Danio rerio ctrl (chymotrypsin)

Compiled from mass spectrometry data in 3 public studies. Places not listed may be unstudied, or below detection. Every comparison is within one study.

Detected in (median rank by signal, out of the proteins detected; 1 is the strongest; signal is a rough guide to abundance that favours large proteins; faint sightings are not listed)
- gastrointestinal tract  rank 150 of 1700 (1 study)
- testis  rank 240 of 1100 (1 study)
- liver  rank 330 of 700 (1 study)
- sperm  rank 2200 of 4700 (1 study)